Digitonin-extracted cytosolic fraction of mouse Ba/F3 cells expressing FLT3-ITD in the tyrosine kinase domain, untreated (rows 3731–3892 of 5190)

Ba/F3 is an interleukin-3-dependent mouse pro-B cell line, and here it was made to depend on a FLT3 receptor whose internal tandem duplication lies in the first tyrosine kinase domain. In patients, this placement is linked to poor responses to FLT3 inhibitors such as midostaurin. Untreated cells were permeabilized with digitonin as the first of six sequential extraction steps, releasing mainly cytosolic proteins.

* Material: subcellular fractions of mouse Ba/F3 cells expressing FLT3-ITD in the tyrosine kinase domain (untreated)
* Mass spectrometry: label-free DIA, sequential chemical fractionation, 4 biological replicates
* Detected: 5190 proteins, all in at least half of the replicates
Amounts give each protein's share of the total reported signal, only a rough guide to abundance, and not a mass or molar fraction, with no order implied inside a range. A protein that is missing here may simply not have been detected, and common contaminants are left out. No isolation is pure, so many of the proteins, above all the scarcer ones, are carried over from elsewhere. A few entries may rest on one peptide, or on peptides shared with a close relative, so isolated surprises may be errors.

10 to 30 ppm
* 2700097O09Rik
* 6030458C11Rik
* Akirin2
* Alms1
* Ampd3
* Ankrd39
* Ap4m1
* Atg12
* Atp2b1
* Atxn1
* Avl9
* Bloc1s1
* Bms1
* Brd2
* Bsdc1
* Ca13
* Cald1
* Ccdc88a
* Ccnl2
* Cdan1
* Cdkn1a
* Cenpf
* Cep350
* Cetn3
* Cfap20
* Chmp7
* Cnp
* Cwc25
* Ddb2
* Ddx52
* Dennd1b
* Dennd6a
* Dhx34
* Dtx3l
* Dusp12
* E2f4
* Eif2ak4
* Emd
* Ezh1
* Fam118b
* Fam53b
* Fanci
* Fem1b
* Flt3
* Ganc
* Gfer
* Gga3
* Gigyf1
* Gins3
* Hdac8
* Heca
* Hps6
* Hspa2
* Hspbap1
* Icam2
* Irak4
* Itgb3
* Itgb6
* Kat5
* Klhl42
* Lgalsl
* Lmtk2
* Lrp12
* Lrsam1
* Macrod1
* Mau2
* Med19
* Mfge8
* Mgmt
* Mis12
* Mroh1
* Mrpl39
* Myo1f
* Natd1
* Nbn
* Nedd4l
* Nfe2
* Nfx1
* Nlrp5
* Nr3c1
* Nsmce1
* Nsrp1
* Nsun6
* Nudt14
* Osbpl11
* Pan2
* Parp14
* Parp3
* Pask
* Pcmtd2
* Pias1
* Pikfyve
* Pimreg
* Plekho2
* Pms1
* Prkaa1
* Ptpn9
* Pygo2
* Rab9a
* Rad51ap1
* Raf1
* Ralgapa1
* Ralgapa2
* Rap2c
* Rassf5
* Rbm19
* Recql
* Rnf216
* Rpp38
* Rps6kc1
* RtcA
* Sac3d1
* Scarb2
* Sdf4
* Sertad2
* Sestd1
* Setd6
* Sfr1
* Sh2b1
* Shcbp1
* Slc44a2
* Smad5
* Smarce1
* Smpd1
* Snupn
* Sos1
* Sp110
* Srpk2
* Srxn1
* Ssh2
* Stag2
* Stxbp3
* Tacc1
* Taf1c
* Tatdn3
* Tbc1d10a
* Tbc1d22a
* Tex10
* Thoc1
* Tom1l1
* Traf3ip3
* Trappc10
* Trim24
* Trim44
* Trub1
* Tsc1
* Tspan14
* Txn2
* Ubac1
* Usp38
* Utp15
* Utp4
* Uvrag
* Vps41
* Washc1
* Wdr7
* Wdr81
* Zc3hav1l
* Zfand5
* Zfp809
* Zfp958
* Znfx1